Title: Mus musculus Ccnl2 (Cyclin-L2) [Q9JJA7]

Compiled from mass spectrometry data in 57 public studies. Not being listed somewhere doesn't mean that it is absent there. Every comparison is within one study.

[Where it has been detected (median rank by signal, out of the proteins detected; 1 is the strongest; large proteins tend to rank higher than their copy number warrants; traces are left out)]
bone marrow inflammatory monocytes — rank 2600 of 6700 (1 study)
intestinal epithelial cells — rank 2900 of 7300 (1 study)
B16-F10 cells — rank 2900 of 7400 (1 study)
activated B cells — rank 3500 of 7800 (2 studies, 3000 to 4000)
embryo head — rank 3400 of 7400 (1 study)
thymus — rank 3600 of 7900 (2 studies, 3300 to 3800)
embryonic stem cells — rank 3400 of 7200 (6 studies, 3000 to 4600)
hematopoietic progenitor cells — rank 3300 of 6600 (1 study)
naive CD8+ T cells — rank 2800 of 4300 (1 study)
CD8+ T cells — rank 3600 of 6900 (8 studies, middle half 3000 to 4200)
blood progenitor cells — rank 4100 of 8300 (1 study)
NIH-3T3 cells — rank 3800 of 6800 (1 study)
IMG microglial cells — rank 4400 of 8100 (1 study)
spleen B cells — rank 3900 of 5900 (2 studies, 3700 to 4000)
CD4+ T cells — rank 4300 of 7100 (6 studies, 3300 to 5000)
spinal cord stem cell cultures — rank 4500 of 7700 (1 study)
T cells — rank 4400 of 7400 (1 study)
Th2 cells — rank 4400 of 7200 (2 studies, 3900 to 4900)
bone marrow-derived macrophages — rank 4800 of 7800 (1 study)
BV-2 cells — rank 4500 of 7100 (2 studies, 4200 to 4900)
MutuDC cells — rank 4500 of 6400 (1 study)
B cells — rank 4700 of 7000 (2 studies, 4200 to 5200)
ML-1 cells — rank 4700 of 7000 (1 study)
microglia — rank 4800 of 7000 (1 study)
cytotoxic T cells — rank 4700 of 6800 (3 studies, 4100 to 4700)
spleen — rank 5600 of 8600 (2 studies, 5200 to 5900)
embryonic fibroblasts — rank 5500 of 8300 (2 studies, 5300 to 5800)
hepatoma cells — rank 5700 of 8600 (1 study)
colon — rank 6100 of 8800 (1 study)

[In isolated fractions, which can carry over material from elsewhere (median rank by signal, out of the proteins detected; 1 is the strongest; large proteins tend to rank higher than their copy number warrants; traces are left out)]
embryonic stem cells, chromatin — rank 1200 of 5400 (2 studies, 590 to 1800)

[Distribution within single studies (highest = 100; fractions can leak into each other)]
fractions of neural stem cells: cytosol 100, whole 71, nucleus 48

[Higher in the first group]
LPS + IL-4 stimulation vs naive, in primary B cells from mouse lymph nodes, activated in culture: 2.9x (n=3)
anti-IgM + anti-CD40 (40 h) vs naive, in B cells purified from lymph nodes of adult C57BL/6 mice: 1.6x (n=3)
anti-IgM + anti-CD40 + IL-4 (40 h) vs naive, in B cells purified from lymph nodes of adult C57BL/6 mice: 1.7x (n=3)
anti-IgM + IL-4 (40 h) vs naive, in B cells purified from lymph nodes of adult C57BL/6 mice: 1.7x (n=3)
wild-type Citrobacter rodentium infection vs uninfected, in intestinal epithelial cells isolated from the colon of mice: 1.4x (n=2)
Ndufs4 knockout vs non-targeting control, in allograft tumors of mouse melanoma cells grown in C57BL/6 mice: 1.4x (n=4)

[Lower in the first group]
rapamycin vs no rapamycin, both with anti-IgM + anti-CD40 + IL-4, in primary B cells from mouse lymph nodes, activated in culture: 2x (n=3)
4 weeks vs 1 week of age, in kidney of C57BL/6J mice: 1.8x (n=10)
zygotene vs leptotene spermatocytes, in sorted male germ cells from mouse testis: 1.7x (n=3)

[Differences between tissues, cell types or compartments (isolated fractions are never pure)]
nucleus vs cytosol, in mouse neural stem cells: 2.1x lower (n=4)

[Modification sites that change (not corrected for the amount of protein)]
S345 phosphorylation (Q9JJA7): dexamethasone vs untreated, both insulin-stimulated, in mouse 3T3-L1 adipocytes differentiated in culture: 1.7x lower (n=4)
S345 phosphorylation (Q9JJA7): dexamethasone vs untreated, both unstimulated, in mouse 3T3-L1 adipocytes differentiated in culture: 1.8x lower (n=4)
S348 phosphorylation (Q9JJA7): insulin (100 nM, 10 min) vs no insulin, in dexamethasone-treated cells, in mouse 3T3-L1 adipocytes differentiated in culture: quantified only in dex insulin (n=4)
S366 phosphorylation (Q9JJA7): dexamethasone vs untreated, both unstimulated, in mouse 3T3-L1 adipocytes differentiated in culture: 2.8x lower (n=4)
S366 phosphorylation (Q9JJA7): TNF vs untreated, both unstimulated, in mouse 3T3-L1 adipocytes differentiated in culture: 2.9x lower (n=4)
S366 phosphorylation (Q9JJA7): 450 mOsm/l medium vs 350 mOsm/l control, both at 37 °C, in quiescent primary lung fibroblasts from mice, grown to confluence in culture: 1.4x higher (n=2)